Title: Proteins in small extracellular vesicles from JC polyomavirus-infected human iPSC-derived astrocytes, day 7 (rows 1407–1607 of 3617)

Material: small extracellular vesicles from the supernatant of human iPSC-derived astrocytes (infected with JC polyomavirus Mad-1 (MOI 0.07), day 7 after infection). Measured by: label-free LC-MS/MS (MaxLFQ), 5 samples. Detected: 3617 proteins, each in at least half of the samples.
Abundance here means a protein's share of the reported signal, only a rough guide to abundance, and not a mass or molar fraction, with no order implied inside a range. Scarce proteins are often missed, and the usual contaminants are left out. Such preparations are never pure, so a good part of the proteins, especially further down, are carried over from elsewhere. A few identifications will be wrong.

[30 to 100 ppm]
* AAMDC Mth938 domain-containing protein [Q9H7C9]
* ABCF2 ATP-binding cassette sub-family F member 2 [Q9UG63]
* ACSL3 Fatty acid CoA ligase Acsl3 [O95573]
* ADA Adenosine deaminase [P00813]
* AIMP2 Aminoacyl tRNA synthase complex-interacting multifunctional protein 2 [Q13155]
* AIP AH receptor-interacting protein [O00170]
* ALDH8A1 2-aminomuconic semialdehyde dehydrogenase [Q9H2A2]
* AOX1 Aldehyde oxidase [Q06278]
* APLP2 Amyloid beta precursor like protein 2 [Q06481]
* APPL1 DCC-interacting protein 13-alpha [Q9UKG1]
* ARF4 ADP-ribosylation factor 4 [P18085]
* ARL4C ADP-ribosylation factor-like protein 4C [P56559]
* ARL8B ADP-ribosylation factor-like protein 8B [Q9NVJ2]
* ARPC5L Actin-related protein 2/3 complex subunit 5-like protein [Q9BPX5]
* ASAH1 Acid ceramidase [Q13510]
* ATL2 Atlastin-2 [Q8NHH9]
* BAG2 BAG family molecular chaperone regulator 2 [O95816]
* BAG5 BAG family molecular chaperone regulator 5 [Q9UL15]
* BAX Apoptosis regulator BAX [Q07812]
* BLVRB Flavin reductase (NADPH) [P30043]
* BPNT1 3'(2'),5'-bisphosphate nucleotidase 1 [O95861]
* BUB3 Mitotic checkpoint protein BUB3 [O43684]
* BZW1 eIF5-mimic protein 2 [Q7L1Q6]
* CASP3 Caspase-3 [P42574]
* CCAR2 Cell cycle and apoptosis regulator protein 2 [Q8N163]
* CCDC6 Coiled-coil domain-containing protein 6 [Q16204]
* CCN2 CCN family member 2 [P29279]
* CD109 CD109 antigen [Q6YHK3]
* CDC42SE2 CDC42 small effector protein 2 [Q9NRR3]
* CDKN2A Cyclin-dependent kinase inhibitor 2A [P42771]
* CFI Complement factor I [P05156]
* CHORDC1 Cysteine and histidine-rich domain-containing protein 1 [Q9UHD1]
* CHP1 Calcineurin B homologous protein 1 [Q99653]
* CNN1 Calponin-1 [P51911]
* CNPY2 Protein canopy homolog 2 [Q9Y2B0]
* COL12A1 Collagen alpha-1(XII) chain [Q99715]
* COLGALT1 Procollagen galactosyltransferase 1 [Q8NBJ5]
* COPE Coatomer subunit epsilon [O14579]
* CSNK2B Casein kinase II subunit beta [P67870]
* CTNND2 Catenin delta-2 [Q9UQB3]
* CYB5B Cytochrome b5 type B [O43169]
* DHFR Dihydrofolate reductase [P00374]
* DIP2A Disco-interacting protein 2 homolog A [Q14689]
* DIP2C Disco interacting protein 2 homolog C [A0A0U1RQW6]
* DNAJC13 DnaJ homolog subfamily C member 13 [O75165]
* DNAJC3 DnaJ homolog subfamily C member 3 [Q13217]
* DNAJC7 DnaJ homolog subfamily C member 7 [Q99615]
* DNM1 Dynamin-1 [Q05193]
* DNM1L Dynamin-1-like protein [O00429]
* DNPEP Aspartyl aminopeptidase [Q9ULA0]
* DYNLL1 Dynein light chain 1, cytoplasmic [P63167]
* ECHDC1 Ethylmalonyl-CoA decarboxylase [Q9NTX5]
* EFNB1 Ephrin-B1 [P98172]
* EIF2A Eukaryotic translation initiation factor 2A [Q9BY44]
* EIF3H Eukaryotic translation initiation factor 3 subunit H [O15372]
* EIF4B Eukaryotic translation initiation factor 4B [P23588]
* ELMO2 Engulfment and cell motility protein 2 [Q96JJ3]
* ENPP1 Ectonucleotide pyrophosphatase/phosphodiesterase family member 1 [P22413]
* EPHA3 Ephrin type-A receptor 3 [P29320]
* EPS15L1 Epidermal growth factor receptor substrate 15-like 1 [Q9UBC2]
* EXOC6B Exocyst complex component 6B [Q9Y2D4]
* EXOC8 Exocyst complex component 8 [Q8IYI6]
* FAM120A Constitutive coactivator of PPAR-gamma-like protein 1 [Q9NZB2]
* FBXL20 F-box/LRR-repeat protein 20 [Q96IG2]
* FKBP2 Peptidyl-prolyl cis-trans isomerase FKBP2 [P26885]
* FUBP3 Far upstream element-binding protein 3 [Q96I24]
* FZD2 Frizzled-2 [Q14332]
* GET3 ATPase GET3 [O43681]
* GGH Gamma-glutamyl hydrolase [Q92820]
* GIT2 ARF GTPase-activating protein GIT2 [Q14161]
* GNL1 Guanine nucleotide-binding protein-like 1 [P36915]
* GPX4 Phospholipid hydroperoxide glutathione peroxidase GPX4 [P36969]
* GSDME Gasdermin-E [O60443]
* GSK3B Glycogen synthase kinase-3 beta [P49841]
* GSR Glutathione reductase, mitochondrial [P00390]
* HEBP2 Heme-binding protein 2 [Q9Y5Z4]
* HEXB Beta-hexosaminidase subunit beta [P07686]
* HNRNPAB Heterogeneous nuclear ribonucleoprotein A/B [Q99729]
* HNRNPDL Heterogeneous nuclear ribonucleoprotein D-like [O14979]
* HNRNPH2 Heterogeneous nuclear ribonucleoprotein H2 [P55795]
* HOOK3 Protein Hook homolog 3 [Q86VS8]
* HSD17B10 3-hydroxyacyl-CoA dehydrogenase type-2 [Q99714]
* IDI1 Isopentenyl-diphosphate Delta-isomerase 1 [Q13907]
* ILDR2 Immunoglobulin-like domain-containing receptor 2 [Q71H61]
* IMPA1 Inositol monophosphatase 1 [P29218]
* INF2 Inverted formin-2 [Q27J81]
* IPO9 Importin-9 [Q96P70]
* JPT2 Jupiter microtubule associated homolog 2 [Q9H910]
* KHDRBS1 KH domain-containing, RNA-binding, signal transduction-associated protein 1 [Q07666]
* KIF5C Kinesin heavy chain isoform 5C [O60282]
* KLC2 Kinesin light chain 2 [Q9H0B6]
* KLC4 Kinesin light chain 4 [Q9NSK0]
* LAMTOR4 Ragulator complex protein LAMTOR4 [Q0VGL1]
* LIPG Endothelial lipase [Q9Y5X9]
* LRIG1 Leucine-rich repeats and immunoglobulin-like domains protein 1 [Q96JA1]
* LRP8 Low-density lipoprotein receptor-related protein 8 [Q14114]
* LSAMP Limbic system-associated membrane protein [Q13449]
* LSS Lanosterol synthase [P48449]
* LTBP1 Latent-transforming growth factor beta-binding protein 1 [Q14766]
* MAP2K1 Dual specificity mitogen-activated protein kinase kinase 1 [Q02750]
* MARK2 Serine/threonine-protein kinase MARK2 [Q7KZI7]
* MCM4 DNA replication licensing factor MCM4 [P33991]
* MELTF Melanotransferrin [P08582]
* MICA MHC class I polypeptide-related sequence A [Q29983]
* MRI1 Methylthioribose-1-phosphate isomerase [Q9BV20]
* MSH2 DNA mismatch repair protein Msh2 [P43246]
* MXRA5 Matrix-remodeling-associated protein 5 [Q9NR99]
* MXRA7 Matrix-remodeling-associated protein 7 [P84157]
* MYO18A Unconventional myosin-XVIIIa [Q92614]
* NAA15 N-alpha-acetyltransferase 15, NatA auxiliary subunit [Q9BXJ9]
* NASP Nuclear autoantigenic sperm protein [P49321]
* NEO1 Neogenin [Q92859]
* NFASC Neurofascin [O94856]
* NOP58 Nucleolar protein 58 [Q9Y2X3]
* NSUN2 RNA cytosine C(5)-methyltransferase NSUN2 [Q08J23]
* NUBP2 Cytosolic Fe-S cluster assembly factor NUBP2 [Q9Y5Y2]
* NUMB Protein numb homolog [P49757]
* NUMBL Numb-like protein [Q9Y6R0]
* OLFML3 Olfactomedin-like protein 3 [Q9NRN5]
* OPTN Optineurin [Q96CV9]
* OTC Ornithine transcarbamylase, mitochondrial [P00480]
* P03083 Small t antigen from JC polyomavirus
* P3H1 Prolyl 3-hydroxylase 1 [Q32P28]
* P4HA2 Prolyl 4-hydroxylase subunit alpha-2 [O15460]
* PCDH7 Protocadherin-7 [O60245]
* PDCD10 Programmed cell death protein 10 [Q9BUL8]
* PFDN4 Prefoldin subunit 4 [Q9NQP4]
* PGM1 Phosphoglucomutase-1 [P36871]
* PGM2L1 Glucose 1,6-bisphosphate synthase [Q6PCE3]
* PHLDA3 Pleckstrin homology-like domain family A member 3 [Q9Y5J5]
* PICALM Phosphatidylinositol-binding clathrin assembly protein [Q13492]
* PIP4K2B Phosphatidylinositol 5-phosphate 4-kinase type-2 beta [P78356]
* PLAU Urokinase-type plasminogen activator [P00749]
* PLEKHO2 Pleckstrin homology domain-containing family O member 2 [Q8TD55]
* PLOD2 Procollagen-lysine,2-oxoglutarate 5-dioxygenase 2 [O00469]
* PLPBP Pyridoxal phosphate homeostasis protein [O94903]
* PLXNA4 Plexin-A4 [Q9HCM2]
* PMM2 Phosphomannomutase 2 [O15305]
* POR NADPH--cytochrome P450 reductase [P16435]
* PPP1R18 Phostensin [Q6NYC8]
* PPP2R2A Serine/threonine-protein phosphatase 2A 55 kDa regulatory subunit B alpha isoform [P63151]
* PRKRA Interferon-inducible double-stranded RNA-dependent protein kinase activator A [O75569]
* PRMT5 Protein arginine N-methyltransferase 5 [O14744]
* PRNP Major prion protein [P04156]
* PRPSAP2 Phosphoribosyl pyrophosphate synthase-associated protein 2 [O60256]
* PSMD12 26S proteasome non-ATPase regulatory subunit 12 [O00232]
* PSMD14 26S proteasome non-ATPase regulatory subunit 14 [O00487]
* PSMD9 26S proteasome non-ATPase regulatory subunit 9 [O00233]
* PTGES3 Prostaglandin E synthase 3 [Q15185]
* PTPN23 Tyrosine-protein phosphatase non-receptor type 23 [Q9H3S7]
* PTPRE Receptor-type tyrosine-protein phosphatase epsilon [P23469]
* PTPRZ1 Receptor-type tyrosine-protein phosphatase zeta [P23471]
* RACGAP1 Rac GTPase-activating protein 1 [Q9H0H5]
* RFTN2 Raftlin-2 [Q52LD8]
* RHEB GTP-binding protein Rheb [Q15382]
* RND3 Rho-related GTP-binding protein RhoE [P61587]
* RNPEP Aminopeptidase B [Q9H4A4]
* RPA3 Replication protein A 14 kDa subunit [P35244]
* RPS29 Small ribosomal subunit protein uS14 [P62273]
* RSF1 Remodeling and spacing factor 1 [Q96T23]
* RSL1D1 Ribosomal L1 domain-containing protein 1 [O76021]
* S100A6 Protein S100-A6 [P06703]
* SCAMP1 Secretory carrier-associated membrane protein 1 [O15126]
* SDC2 Syndecan-2 [P34741]
* SEMA3C Semaphorin-3C [Q99985]
* SF3B3 Splicing factor 3B subunit 3 [Q15393]
* SH3GLB2 Endophilin-B2 [Q9NR46]
* SHTN1 Shootin-1 [A0MZ66]
* SLC25A3 Solute carrier family 25 member 3 [Q00325]
* SLC25A6 ADP/ATP translocase 3 [P12236]
* SLC2A3/SLC2A14 Solute carrier family 2, facilitated glucose transporter member 3 [P11169]
* SLC30A1 Proton-coupled zinc antiporter SLC30A1 [Q9Y6M5]
* SLC4A2 Anion exchange protein 2 [P04920]
* SNAP29 Synaptosomal-associated protein 29 [O95721]
* SNRNP200 U5 small nuclear ribonucleoprotein 200 kDa helicase [O75643]
* SNRPD2 Small nuclear ribonucleoprotein Sm D2 [P62316]
* SNRPG/SNRPGP15 Small nuclear ribonucleoprotein G [P62308]
* SNX5 Sorting nexin-5 [Q9Y5X3]
* SORD Sorbitol dehydrogenase [Q00796]
* SPECC1 Cytospin-B [Q5M775]
* SRSF4 Serine/arginine-rich splicing factor 4 [Q08170]
* SRSF6 Serine/arginine-rich splicing factor 6 [Q13247]
* STAM2 Signal transducing adapter molecule 2 [O75886]
* STAU1 Double-stranded RNA-binding protein Staufen homolog 1 [O95793]
* SUMF2 Inactive C-alpha-formylglycine-generating enzyme 2 [Q8NBJ7]
* TMPO Lamina-associated polypeptide 2, isoform alpha [P42166]
* TMX3 Protein disulfide-isomerase TMX3 [Q96JJ7]
* TOMM34 Mitochondrial import receptor subunit TOM34 [Q15785]
* TPBG Trophoblast glycoprotein [Q13641]
* TRIM25 E3 ubiquitin/ISG15 ligase TRIM25 [Q14258]
* TRIOBP TRIO and F-actin-binding protein [Q9H2D6]
* TRMT112 Multifunctional methyltransferase subunit TRM112-like protein [Q9UI30]
* TUBB4A Tubulin beta-4A chain [P04350]
* UBA2 SUMO-activating enzyme subunit 2 [Q9UBT2]
* UBE2O (E3-independent) E2 ubiquitin-conjugating enzyme [Q9C0C9]
* UBTF Nucleolar transcription factor 1 [P17480]
* UBXN6 UBX domain-containing protein 6 [Q9BZV1]
* VPS26A Vacuolar protein sorting-associated protein 26A [O75436]
* VPS37C Vacuolar protein sorting-associated protein 37C [A5D8V6]
* WASHC2C WASH complex subunit 2C [Q9Y4E1]
* XPO1 Exportin-1 [O14980]